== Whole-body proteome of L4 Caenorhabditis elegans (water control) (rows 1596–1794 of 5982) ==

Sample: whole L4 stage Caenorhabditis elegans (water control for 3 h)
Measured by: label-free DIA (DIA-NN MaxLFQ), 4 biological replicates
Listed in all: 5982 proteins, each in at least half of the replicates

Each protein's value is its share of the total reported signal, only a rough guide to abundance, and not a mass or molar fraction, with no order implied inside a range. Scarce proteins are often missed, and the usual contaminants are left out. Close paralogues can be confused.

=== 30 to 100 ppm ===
id	name
akap-1	KH domain-containing protein akap-1
arx-5	Probable actin-related protein 2/3 complex subunit 3
atg-18	Autophagy-related protein 18
B0024.11	Putative pseudouridine synthase B0024.11
B0205.11	39S ribosomal protein L9, mitochondrial
B0361.10	
bca-1	Beta carbonic anhydrase 1
C01F1.2	
C02F5.3	Uncharacterized GTP-binding protein C02F5.3
C05C8.7	Mannose-6-phosphate isomerase
C05D2.4a	
C06B3.3	Cytochrome P450 family
C10G8.5a	Na_Ca_ex domain-containing protein
C10H11.3	UDP-glucuronosyltransferase
C11D2.4	Queuosine salvage protein
C14A4.14	
C16C10.2	Probable U3 small nucleolar RNA-associated protein 11
C17C3.1a	
C24H12.4a	RNA helicase
C26B2.7a	
C28A5.3	Annexin
C31C9.1a	
C34B2.8	NADH dehydrogenase [ubiquinone] 1 alpha subcomplex subunit 13
C34G6.2	
C43E11.1	
C44B7.9	
C47B2.2	
C48B6.2	U3 small nucleolar ribonucleoprotein protein imp3
catp-8	Probable manganese-transporting ATPase catp-8
cbs-1	Cystathionine beta-synthase cbs-1
coq-6	Ubiquinone biosynthesis monooxygenase COQ6, mitochondrial
D1009.1a	long-chain-fatty-acid-CoA ligase
D1014.3a	
drp-1	Dynamin-1-like protein drp-1
elo-3	Putative fatty acid elongase 3
eppl-1	Ethanolamine-phosphate phospho-lyase homolog 1
F01F1.15	DUF3456 domain-containing protein
F07E5.5	
F08F1.7	Transmembrane 9 superfamily member
F08F8.7	Ribulose-phosphate 3-epimerase
F09E5.7	
F10A3.17	FTH domain-containing protein
F10D11.6a	BPI2 domain-containing protein
F11C1.5a	VWFA domain-containing protein
F13C5.2	Bromo domain-containing protein
F13G3.11	
F13G3.4	
F13H8.2	Utp12 domain-containing protein
F14E5.2	Golgi apparatus protein 1 homolog
F17C8.4	
F20D12.1a	Piwi domain-containing protein
F22B3.4	Glutamine--fructose-6-phosphate transaminase (isomerizing)
F23B12.6	Protein farnesyltransferase subunit beta
F23B12.7	Uncharacterized protein F23B12.7
F23B2.6	FoP_duplication domain-containing protein
F26E4.3	Uncharacterized peptidase C1-like protein F26E4.3
F28C6.6	Suf domain-containing protein
F29C12.1a	DB domain-containing protein
F30F8.9a	LETM1 domain-containing protein
F32A5.8	
F33D4.5	
F35G12.12	
F40F8.1	UMP-CMP kinase 2
F40G9.17	Ankyrin_rpt-contain_dom domain-containing protein
F41E6.2	Ground-like domain-containing protein
F43E2.4	
F44E2.4	Uncharacterized protein F44E2.4
F44E2.8	Uncharacterized protein F44E2.8
F45D3.5	
F46C3.3a	
F47B7.2a	Sulfhydryl oxidase
F52B11.4	Col_cuticle_N domain-containing protein
F52H2.6a	Diminuto-like protein
F53E10.6	RRP15-like protein
F55A4.1	
F55H12.4	
F56F10.1	Putative serine protease F56F10.1
F57C2.5a	Str_synth domain-containing protein
F58A6.1	
faah-4	Monoglyceride lipase faah-4
gck-3	Germinal center kinase 3
gcp-2.1	Glutamate carboxypeptidase 2 homolog
gcs-1	Glutamate--cysteine ligase
gmhA	Phosphoheptose isomerase
gsk-3	Glycogen synthase kinase-3
H03E18.1	
har-1	Hemiasterlin resistant protein 1
hmg-1.2	High mobility group protein 1.2
K01C8.1	Threonine ammonia-lyase
K02D10.1	Putative NipSnap protein K02D10.1
K02F2.1a	Dipeptidyl peptidase family member 3
K02F3.11	RRM domain-containing protein
K02G10.7a	
K04G7.10	U1 small nuclear ribonucleoprotein 70 kDa
K05B2.5a	MFS domain-containing protein
K08B12.1	Lipase_3 domain-containing protein
K08F9.2	ANAPC4_WD40 domain-containing protein
K11D9.2a	Calcium-transporting ATPase
K11H12.7	
kgb-1	GLH-binding kinase 1
kynu-1	Kynureninase
laat-1	Lysosomal amino acid transporter 1
let-418	Protein let-418
mlc-5	Myosin-2 essential light chain
mop-25.2	MO25-like protein 2
mrpl-11	Large ribosomal subunit protein uL11m
mrpl-23	Large ribosomal subunit protein uL23m
mrps-10	Small ribosomal subunit protein uS10m
mrps-7	Small ribosomal subunit protein uS7m
mtx-1	Metaxin-1 homolog
nath-10	RNA cytidine acetyltransferase
ndub-2	Probable NADH dehydrogenase [ubiquinone] 1 beta subcomplex subunit 2, mitochondrial
ndus-8	Probable NADH dehydrogenase [ubiquinone] iron-sulfur protein 8, mitochondrial
nep-2	Neprilysin-2
npp-25	Transmembrane protein 33 homolog
pcn-1	Proliferating cell nuclear antigen
pezo-1	Piezo-type mechanosensitive ion channel component 1
pfd-2	Prefoldin subunit 2
qua-1	Protein qua-1
R02D3.5	
R05D11.5	Transmembrane protein 208
R07B7.3a	
R07G3.3a	
R09B3.2	RRM domain-containing protein
R10H10.3	
R148.3a	
rskn-2	Putative ribosomal protein S6 kinase alpha-2
rsp-5	Probable splicing factor, arginine/serine-rich 5
spt-5	Transcription elongation factor SPT5
stim-1	Stromal interaction molecule 1
T03G6.3	
T04C10.2a	ENTH domain-containing protein
T05B11.3	Clathrin light chain
T12D8.5a	
T13F2.2	Putative RNA polymerase II transcriptional coactivator
T13F3.6	DUF19 domain-containing protein
T20D3.6a	HIG1 domain-containing protein
T21B10.1	39S ribosomal protein L50, mitochondrial
T21C9.3b	
T22C1.6	
T23B5.1a	
T23E7.2a	
T24H7.2	
T27A10.6a	
T27F7.3	SUI1 domain-containing protein
tag-335	Mannose-1-phosphate guanylyltransferase catalytic subunit beta
tmem-131	Transmembrane protein 131 homolog
trm-1	tRNA (guanine(26)-N(2))-dimethyltransferase
ttll-12	Tubulin--tyrosine ligase-like protein 12
twk-18	TWiK family of potassium channels protein 18
uaf-1	Splicing factor U2AF 65 kDa subunit
uba-5	Ubiquitin-like modifier-activating enzyme 5
ubxn-2	UBX domain-containing protein 2
unc-112	Protein unc-112
unc-32	V-type proton ATPase 116 kDa subunit a 1
W02D3.11a	
W03F9.10	PSP domain-containing protein
W04G3.5	Pribosyltran_N domain-containing protein
W06H3.2a	PseudoU_synth_1 domain-containing protein
W08F4.3	Sigma non-opioid intracellular receptor 1
wdr-12	Ribosome biogenesis protein WDR12 homolog
Y110A7A.6a	6PF2K domain-containing protein
Y17G7B.5a	DNA replication licensing factor MCM2
Y38F1A.9	Ig-like domain-containing protein
Y39B6A.33	Ribosome biogenesis protein NOP53
Y44E3A.3	Thioredoxin
Y45G12B.3	L-2-hydroxyglutarate dehydrogenase, mitochondrial
Y46E12BL.2a	NUC173 domain-containing protein
Y47D3A.25	
Y48B6A.1	Ribosome biogenesis protein BOP1 homolog
Y48E1B.5	
Y48E1C.4a	
Y49C4A.8a	Glucuronosyltransferase
Y50E8A.4a	Septin-type G domain-containing protein
Y51H1A.3a	
Y54E10A.6	B3_4 domain-containing protein
Y54E10A.7	39S ribosomal protein L17, mitochondrial
Y54F10BM.14	
Y54G2A.4	Major facilitator superfamily domain-containing protein 5
Y57A10A.11	Col_cuticle_N domain-containing protein
Y60A3A.10	
Y61A9LA.10	Bms1-type G domain-containing protein
Y65B4BR.6a	Ground-like domain-containing protein
Y67D8C.10b	Calcium-transporting ATPase
Y67H2A.5	
Y71G10AL.1b	
Y71G12B.14	Sm domain-containing protein
Y71G12B.8	RNA helicase
Y77E11A.1a	Phosphotransferase
Y92H12BL.1	Threonylcarbamoyladenosine tRNA methylthiotransferase
ZC443.6	UDP-glucuronosyltransferase
ZC8.4a	
ZK1098.4	Translation initiation factor eIF2B subunit alpha
ZK1127.4	Protein BCCIP homolog
ZK1127.9a	WW domain-containing protein
ZK154.1	
ZK593.5a	Dynactin subunit 1
ZK616.4	
ZK909.3	HD domain-containing protein